Cryptococcus neoformans CNAG_01031, Protein YOP1

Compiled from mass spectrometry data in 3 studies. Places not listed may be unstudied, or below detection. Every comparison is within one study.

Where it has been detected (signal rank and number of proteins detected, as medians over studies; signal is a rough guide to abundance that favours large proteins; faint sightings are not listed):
cultured cells: #890 of 2700 (3 studies, 750 to 900)

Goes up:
Cryptococcus neoformans KN99 cells | DMEM at 37°C and 5% CO2 vs YPD at 30°C, wild type | 3.5× (n=4)
Cryptococcus neoformans serotype A strains cultured in YPD broth | hypervirulent isolate UgCl422 vs reference strain KN99α | 2.3× (n=4)